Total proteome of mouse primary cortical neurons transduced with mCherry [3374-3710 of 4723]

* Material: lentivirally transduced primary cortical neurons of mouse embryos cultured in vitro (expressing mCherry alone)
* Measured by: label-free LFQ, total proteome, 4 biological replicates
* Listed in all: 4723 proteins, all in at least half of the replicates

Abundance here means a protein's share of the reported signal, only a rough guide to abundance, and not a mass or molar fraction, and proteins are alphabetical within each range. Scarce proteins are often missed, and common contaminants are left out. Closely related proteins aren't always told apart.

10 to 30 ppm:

| Symbol | Protein name |
| --- | --- |
| Acot11 | Acyl-coenzyme A thioesterase 11 |
| Adarb1 | Double-stranded RNA-specific editase 1 |
| Adgrl2 | Adhesion G protein-coupled receptor L2 |
| Afg3l1 | Mitochondrial inner membrane m-AAA protease component AFG3L1 |
| Aftph | Aftiphilin |
| Agtpbp1 | Cytosolic carboxypeptidase 1 |
| Akap1 | A-kinase anchor protein 1, mitochondrial |
| Akr1e2 | 1,5-anhydro-D-fructose reductase |
| Aktip | AKT-interacting protein |
| Alg10b | Dol-P-Glc:Glc(2)Man(9)GlcNAc(2)-PP-Dol alpha-1,2-glucosyltransferase |
| Alg5 | Dolichyl-phosphate beta-glucosyltransferase |
| Ankrd44 | Serine/threonine-protein phosphatase 6 regulatory ankyrin repeat subunit B |
| Apbb1 | Amyloid beta precursor protein binding family B member 1 |
| Apeh | Acylamino-acid-releasing enzyme |
| Arg2 | Arginase-2, mitochondrial |
| Arid1b | AT-rich interactive domain-containing protein 1B |
| Arl10 | ADP-ribosylation factor-like protein 10 |
| Arrb2 | Beta-arrestin-2 |
| Arsb | Arylsulfatase B |
| Ate1 | Arginyl-tRNA--protein transferase 1 |
| B3gat3 | Galactosylgalactosylxylosylprotein 3-beta-glucuronosyltransferase 3 |
| Bag2 | BAG family molecular chaperone regulator 2 |
| Bcl11b | B-cell lymphoma/leukemia 11B |
| Bcs1l | Mitochondrial chaperone BCS1 |
| Blvra | Biliverdin reductase A |
| Blvrb | Flavin reductase (NADPH) |
| Bmpr2 | Bone morphogenetic protein receptor type-2 |
| Bnip1 | Vesicle transport protein SEC20 |
| Bop1 | Ribosome biogenesis protein BOP1 |
| Bpnt2 | Golgi-resident adenosine 3',5'-bisphosphate 3'-phosphatase |
| Brinp1 | BMP/retinoic acid-inducible neural-specific protein 1 |
| Btbd17 | BTB/POZ domain-containing protein 17 |
| Bysl | Bystin |
| C2cd4c | C2 calcium-dependent domain-containing protein 4C |
| C2cd5 | C2 domain-containing protein 5 |
| Cacna1e | Voltage-dependent R-type calcium channel subunit alpha-1E |
| Cacng8 | Voltage-dependent calcium channel gamma-8 subunit |
| Cadm4 | Cell adhesion molecule 4 |
| Cap2 | Adenylyl cyclase-associated protein 2 |
| Ccny | Cyclin-Y |
| Cdc123 | Translation initiation factor eIF2 assembly protein |
| Cdkn2aip | CDKN2A-interacting protein |
| Chmp5 | Charged multivesicular body protein 5 |
| Chpf | Chondroitin sulfate synthase 2 |
| Chuk | Inhibitor of nuclear factor kappa-B kinase subunit alpha |
| Cisd2 | CDGSH iron-sulfur domain-containing protein 2 |
| Clip3 | CAP-Gly domain-containing linker protein 3 |
| Cmip | C-Maf-inducing protein |
| Cnot11 | CCR4-NOT transcription complex subunit 11 |
| Cnot7 | CCR4-NOT transcription complex subunit 7 |
| Cnpy2 | Protein canopy homolog 2 |
| Commd2 | COMM domain-containing protein 2 |
| Cpne7 | Copine-7 |
| Creld1 | Protein disulfide isomerase Creld1 |
| Crtc1 | CREB-regulated transcription coactivator 1 |
| Cspg5 | Chondroitin sulfate proteoglycan 5 |
| Cttnbp2nl | CTTNBP2 N-terminal-like protein |
| Cx3cl1 | Fractalkine |
| Cyth3 | Cytohesin-3 |
| Czib | CXXC motif containing zinc binding protein |
| Dars2 | Aspartate--tRNA ligase, mitochondrial |
| Dcaf13 | DDB1- and CUL4-associated factor 13 |
| Dcc | Netrin receptor DCC |
| Dcps | m7GpppX diphosphatase |
| Dcun1d1 | DCN1-like protein 1 |
| Ddx47 | Probable ATP-dependent RNA helicase DDX47 |
| Ddx56 | Probable ATP-dependent RNA helicase DDX56 |
| Derl1 | Derlin-1 |
| Dguok | Deoxyguanosine kinase, mitochondrial |
| Dhx16 | Pre-mRNA-splicing factor ATP-dependent RNA helicase DHX16 |
| Dhx38 | Pre-mRNA-splicing factor ATP-dependent RNA helicase PRP16 |
| Dimt1 | Dimethyladenosine transferase |
| Dolpp1 | Dolichyldiphosphatase 1 |
| Dtx3 | Probable E3 ubiquitin-protein ligase DTX3 |
| Dtymk | Thymidylate kinase |
| Edf1 | Endothelial differentiation-related factor 1 |
| Eed | Polycomb protein EED |
| Ehmt1 | Histone-lysine N-methyltransferase EHMT1 |
| Ehmt2 | Histone-lysine N-methyltransferase EHMT2 |
| Ei24 | Etoposide-induced protein 2.4 |
| Eipr1 | EARP and GARP complex-interacting protein 1 |
| Elmo1 | Engulfment and cell motility protein 1 |
| Eloa | Elongin-A |
| Exosc10 | Exosome complex component 10 |
| Exosc4 | Exosome complex component RRP41 |
| Extl2 | Exostosin-like 2 |
| Faim | Fas apoptotic inhibitory molecule 1 |
| Fam120b | Constitutive coactivator of peroxisome proliferator-activated receptor gamma |
| Fam131b | Protein FAM131B |
| Fam168a | Protein FAM168A |
| Fat4 | Protocadherin Fat 4 |
| Fbxw9 | F-box/WD repeat-containing protein 9 |
| Fhip2a | FHF complex subunit HOOK interacting protein 2A |
| Ftsj3 | pre-rRNA 2'-O-ribose RNA methyltransferase FTSJ3 |
| Fut8 | Alpha-(1,6)-fucosyltransferase |
| Gabrb1 | Gamma-aminobutyric acid receptor subunit beta-1 |
| Galnt16 | Polypeptide N-acetylgalactosaminyltransferase 16 |
| Gga3 | ADP-ribosylation factor-binding protein GGA3 |
| Ggps1 | Geranylgeranyl pyrophosphate synthase |
| Gng3 | Guanine nucleotide-binding protein G(I)/G(S)/G(O) subunit gamma-3 |
| Gnl3 | Guanine nucleotide-binding protein-like 3 |
| Golm2 | Protein GOLM2 |
| Gpam | Glycerol-3-phosphate acyltransferase 1, mitochondrial |
| Gpat4 | Glycerol-3-phosphate acyltransferase 4 |
| Gtf2b | Transcription initiation factor IIB |
| Gtf2e1 | General transcription factor IIE subunit 1 |
| Gtf2f1 | General transcription factor IIF subunit 1 |
| Gucy1a2 | Guanylate cyclase soluble subunit alpha-2 |
| Gyg1 | Glycogenin-1 |
| H2bc7/H2bc3/Hist1h2bp/… | Histone H2B type 1-F/J/L |
| Hax1 | HCLS1-associated protein X-1 |
| Hdac4 | Histone deacetylase 4 |
| Hdhd3 | Haloacid dehalogenase-like hydrolase domain-containing protein 3 |
| Heatr3 | HEAT repeat-containing protein 3 |
| Hebp1 | Heme-binding protein 1 |
| Hid1 | Protein HID1 |
| Hint3 | Adenosine 5'-monophosphoramidase HINT3 |
| Hspa2 | Heat shock-related 70 kDa protein 2 |
| Icam5 | Intercellular adhesion molecule 5 |
| Igbp1 | Immunoglobulin-binding protein 1 |
| Imp3 | U3 small nucleolar ribonucleoprotein protein IMP3 |
| Ints1 | Integrator complex subunit 1 |
| Ints4 | Integrator complex subunit 4 |
| Itfg1 | T-cell immunomodulatory protein |
| Itgav | Integrin alpha-V |
| Itpka | Inositol-trisphosphate 3-kinase A |
| Itpr1 | Inositol 1,4,5-trisphosphate-gated calcium channel ITPR1 |
| Jmjd6 | Bifunctional arginine demethylase and lysyl-hydroxylase JMJD6 |
| Kat7 | Histone acetyltransferase KAT7 |
| Kcnd2 | A-type voltage-gated potassium channel KCND2 |
| Klhl25 | Kelch-like protein 25 |
| L2hgdh | L-2-hydroxyglutarate dehydrogenase, mitochondrial |
| Larp4 | La-related protein 4 |
| Lclat1 | Lysocardiolipin acyltransferase 1 |
| Lemd3 | Inner nuclear membrane protein Man1 |
| Lrrc58 | Leucine-rich repeat-containing protein 58 |
| Lrrc73 | Leucine-rich repeat-containing protein 73 |
| Lsm14a | Protein LSM14 homolog A |
| Lsm7 | U6 snRNA-associated Sm-like protein LSm7 |
| Lsm8 | U6 snRNA-associated Sm-like protein LSm8 |
| Ltn1 | E3 ubiquitin-protein ligase listerin |
| Lzts1 | Leucine zipper putative tumor suppressor 1 |
| M6pr | Cation-dependent mannose-6-phosphate receptor |
| Macrod2 | ADP-ribose glycohydrolase MACROD2 |
| Maea | E3 ubiquitin-protein transferase MAEA |
| Map7d2 | MAP7 domain-containing protein 2 |
| Mb21d2 | Nucleotidyltransferase MB21D2 |
| Mbp | Myelin basic protein |
| Mcmbp | Mini-chromosome maintenance complex-binding protein |
| Med1 | Mediator of RNA polymerase II transcription subunit 1 |
| Memo1 | Protein MEMO1 |
| Mettl13 | eEF1A lysine and N-terminal methyltransferase |
| Mfap1 | Microfibrillar-associated protein 1 |
| Mgrn1 | E3 ubiquitin-protein ligase MGRN1 |
| Micos13 | MICOS complex subunit MIC13 |
| Mipep | Mitochondrial intermediate peptidase |
| Mob1b/Mob1a | MOB kinase activator 1B |
| Mrpl33 | Large ribosomal subunit protein bL33m |
| Mrpl53 | Large ribosomal subunit protein mL53 |
| Mrpl58 | Large ribosomal subunit protein mL62 |
| Mrps14 | Small ribosomal subunit protein uS14m |
| Mrps28 | Small ribosomal subunit protein bS1m |
| Mta3 | Metastasis-associated protein MTA3 |
| Mtmr1 | Phosphatidylinositol-3-phosphate phosphatase MTMR1 |
| Mtpap | Poly(A) RNA polymerase, mitochondrial |
| Mturn | Maturin |
| Myh14 | Myosin-14 |
| Naa30 | N-alpha-acetyltransferase 30 |
| Naa38 | N-alpha-acetyltransferase 38, NatC auxiliary subunit |
| Nbas | Neuroblastoma amplified sequence |
| Nckipsd | NCK-interacting protein with SH3 domain |
| Ndufa11 | NADH dehydrogenase [ubiquinone] 1 alpha subcomplex subunit 11 |
| Ndufa3 | NADH dehydrogenase [ubiquinone] 1 alpha subcomplex subunit 3 |
| Ndufaf1 | Complex I intermediate-associated protein 30, mitochondrial |
| Nkiras2 | NF-kappa-B inhibitor-interacting Ras-like protein 2 |
| Nme3 | Nucleoside diphosphate kinase 3 |
| Noct | Nocturnin |
| Nol4l | Nucleolar protein 4-like |
| Nol6 | Nucleolar protein 6 |
| Nop16 | Nucleolar protein 16 |
| Npm3 | Nucleoplasmin-3 |
| Nrxn3 | Neurexin-3 |
| Nsg1 | Neuronal vesicle trafficking-associated protein 1 |
| Ntrk3 | NT-3 growth factor receptor |
| Nup188 | Nucleoporin NUP188 |
| Ocrl | Inositol polyphosphate 5-phosphatase OCRL |
| Opa3 | Optic atrophy 3 protein homolog |
| Ophn1 | Oligophrenin-1 |
| Os9 | Protein OS-9 |
| Otud6b | Deubiquitinase OTUD6B |
| Oxnad1 | Oxidoreductase NAD-binding domain-containing protein 1 |
| Pam16 | Mitochondrial import inner membrane translocase subunit TIM16 |
| Parn | Poly(A)-specific ribonuclease PARN |
| Pbdc1 | Protein PBDC1 |
| Pcdh8 | Protocadherin-8 |
| Pcm1 | Pericentriolar material 1 protein |
| Pdcd4 | Programmed cell death protein 4 |
| Pdlim5 | PDZ and LIM domain protein 5 |
| Pex11b | Peroxisomal membrane protein 11B |
| Pgpep1 | Pyroglutamyl-peptidase 1 |
| Phf20l1 | PHD finger protein 20-like protein 1 |
| Pi4k2a | Phosphatidylinositol 4-kinase type 2-alpha |
| Pih1d1 | PIH1 domain-containing protein 1 |
| Pik3c3 | Phosphatidylinositol 3-kinase catalytic subunit type 3 |
| Pkia | cAMP-dependent protein kinase inhibitor alpha |
| Plbd2 | Putative phospholipase B-like 2 |
| Plch2 | 1-phosphatidylinositol 4,5-bisphosphate phosphodiesterase eta-2 |
| Pls3 | Plastin-3 |
| Pnkd | Probable thioesterase PNKD |
| Podxl2 | Podocalyxin-like protein 2 |
| Polr2j | DNA-directed RNA polymerase II subunit RPB11 |
| Ppil4 | Peptidyl-prolyl cis-trans isomerase-like 4 |
| Ppm1f | Protein phosphatase 1F |
| Ppp1r2 | Protein phosphatase inhibitor 2 |
| Ppp2r5c | Serine/threonine-protein phosphatase 2A 56 kDa regulatory subunit gamma isoform |
| Ppp4c | Serine/threonine-protein phosphatase 4 catalytic subunit |
| Prc1 | Protein regulator of cytokinesis 1 |
| Prps2 | Ribose-phosphate pyrophosphokinase 2 |
| Psd2 | PH and SEC7 domain-containing protein 2 |
| Psmg1 | Proteasome assembly chaperone 1 |
| Ptgfrn | Prostaglandin F2 receptor negative regulator |
| Ptgr3 | Prostaglandin reductase-3 |
| Pus7 | Pseudouridylate synthase 7 homolog |
| Q9CYI0 | Protein Njmu-R1 |
| Qrich1 | Transcriptional regulator QRICH1 |
| Rabl2 | Rab-like protein 2A |
| Rad21 | Double-strand-break repair protein rad21 homolog |
| Rap1gap2 | Rap1 GTPase-activating protein 2 |
| Rars2 | Probable arginine--tRNA ligase, mitochondrial |
| Rasal1 | RasGAP-activating-like protein 1 |
| Rb1cc1 | RB1-inducible coiled-coil protein 1 |
| Rbbp5 | Retinoblastoma-binding protein 5 |
| Rbbp6 | E3 ubiquitin-protein ligase RBBP6 |
| Rbfox3 | RNA binding protein fox-1 homolog 3 |
| Rbm10 | RNA-binding protein 10 |
| Rbm15b | Putative RNA-binding protein 15B |
| Rbm5 | RNA-binding protein 5 |
| Rela | Transcription factor p65 |
| Reps1 | RalBP1-associated Eps domain-containing protein 1 |
| Rgs6 | Regulator of G-protein signaling 6 |
| Rmdn1 | Regulator of microtubule dynamics protein 1 |
| Rnf123 | E3 ubiquitin-protein ligase RNF123 |
| Rnf126 | E3 ubiquitin-protein ligase RNF126 |
| Rnf13 | E3 ubiquitin-protein ligase RNF13 |
| Rpa2 | Replication protein A 32 kDa subunit |
| Rtl8b | CAAX box 1 homolog A (Human) |
| Rundc3b | RUN domain-containing protein 3B |
| Scaf1 | Splicing factor, arginine/serine-rich 19 |
| Sdr39u1 | Epimerase family protein SDR39U1 |
| Sec24a | Protein transport protein Sec24A |
| Sec61a2 | Protein transport protein Sec61 subunit alpha isoform 2 |
| Sephs1 | Selenide, water dikinase 1 |
| Serpinb6 | Serpin B6 |
| Sf3b4 | Splicing factor 3B subunit 4 |
| Sh3kbp1 | SH3 domain-containing kinase-binding protein 1 |
| Shisa7 | Protein shisa-7 |
| Slc22a17 | Solute carrier family 22 member 17 |
| Slc25a16 | Solute carrier family 25 member 16 |
| Slc25a17 | Peroxisomal membrane protein PMP34 |
| Slc30a9 | Proton-coupled zinc antiporter SLC30A9, mitochondrial |
| Slc38a3 | Sodium-coupled neutral amino acid transporter 3 |
| Slc6a17 | Sodium-dependent neutral amino acid transporter SLC6A17 |
| Smad2 | Mothers against decapentaplegic homolog 2 |
| Smpd2 | Sphingomyelin phosphodiesterase 2 |
| Smyd5 | Protein-lysine N-trimethyltransferase SMYD5 |
| Sort1 | Sortilin |
| Spag9 | C-Jun-amino-terminal kinase-interacting protein 4 |
| Spen | Msx2-interacting protein |
| Sphk2 | Sphingosine kinase 2 |
| Spon1 | Spondin-1 |
| Srp9 | Signal recognition particle 9 kDa protein |
| Ssbp2 | Single-stranded DNA-binding protein 2 |
| St6galnac5 | Alpha-N-acetylgalactosaminide alpha-2,6-sialyltransferase 5 |
| Stx5 | Syntaxin-5 |
| Sumo3 | Small ubiquitin-related modifier 3 |
| Sun1 | SUN domain-containing protein 1 |
| Supv3l1 | ATP-dependent RNA helicase SUPV3L1, mitochondrial |
| Sybu | Syntabulin |
| Synpo | Synaptopodin |
| Tacc2 | Transforming acidic coiled-coil-containing protein 2 |
| Tango2 | Transport and Golgi organization 2 homolog |
| Tapt1 | Transmembrane anterior posterior transformation protein 1 |
| Tarbp2 | RISC-loading complex subunit TARBP2 |
| Tars2 | Threonine--tRNA ligase, mitochondrial |
| Tdg | G/T mismatch-specific thymine DNA glycosylase |
| Tdrd3 | Tudor domain-containing protein 3 |
| Terf2 | Telomeric repeat-binding factor 2 |
| Tfam | Transcription factor A, mitochondrial |
| Them4 | Acyl-coenzyme A thioesterase THEM4 |
| Thoc3 | THO complex subunit 3 |
| Tigar | Fructose-2,6-bisphosphatase TIGAR |
| Timm23 | Mitochondrial import inner membrane translocase subunit Tim23 |
| Timm9 | Mitochondrial import inner membrane translocase subunit Tim9 |
| Tmed4 | Transmembrane emp24 domain-containing protein 4 |
| Tmem120a | Transmembrane protein 120A |
| Tmem14c | Transmembrane protein 14C |
| Tmem181a | Transmembrane protein 181A |
| Tor1aip1 | Torsin-1A-interacting protein 1 |
| Tpp1 | Tripeptidyl-peptidase 1 |
| Tppp3 | Tubulin polymerization-promoting protein family member 3 |
| Trappc2 | Trafficking protein particle complex subunit 2 |
| Trim24 | Transcription intermediary factor 1-alpha |
| Trmt10c | tRNA methyltransferase 10 homolog C |
| Trp53i11 | Tumor protein p53-inducible protein 11 |
| Tsnax | Translin-associated protein X |
| Ttc9 | Tetratricopeptide repeat protein 9A |
| Tub | Tubby protein |
| Tubgcp3 | Gamma-tubulin complex component 3 |
| Txn2 | Thioredoxin, mitochondrial |
| Ube2d1 | Ubiquitin-conjugating enzyme E2 D1 |
| Ube2e2/Ube2e3/Ube2e1 | Ubiquitin-conjugating enzyme E2 E2 |
| Ube2h | Ubiquitin-conjugating enzyme E2 H |
| Ubxn6 | UBX domain-containing protein 6 |
| Ufc1 | Ubiquitin-fold modifier-conjugating enzyme 1 |
| Ufsp2 | Ufm1-specific protease 2 |
| Uggt2 | UDP-glucose:glycoprotein glucosyltransferase 1 |
| Ulk1 | Serine/threonine-protein kinase ULK1 |
| Unc119 | Protein unc-119 homolog A |
| Urb2 | URB2 ribosome biogenesis 2 homolog (S. cerevisiae) |
| Usp19 | Ubiquitin carboxyl-terminal hydrolase 19 |
| Usp46 | Ubiquitin carboxyl-terminal hydrolase 46 |
| Utp15 | U3 small nucleolar RNA-associated protein 15 homolog |
| Vamp4 | Vesicle-associated membrane protein 4 |
| Vasp | Vasodilator-stimulated phosphoprotein |
| Vps26c | Vacuolar protein sorting-associated protein 26C |
| Wasl | Actin nucleation-promoting factor WASL |
| Wdr41 | WD repeat-containing protein 41 |
| Wdr45b | WD repeat domain phosphoinositide-interacting protein 3 |
| Xrcc6 | X-ray repair cross-complementing protein 6 |
| Ybx3 | Y-box-binding protein 3 |
| Yes1 | Tyrosine-protein kinase Yes |
| Yif1a | Protein YIF1A |
| Ythdf1 | YTH domain-containing family protein 1 |
| Zdhhc17 | Palmitoyltransferase ZDHHC17 |
| Zmym2 | Zinc finger MYM-type protein 2 |
| Znf462 | Zinc finger protein 462 |
| Zzef1 | Zinc finger ZZ-type and EF-hand domain-containing protein 1 |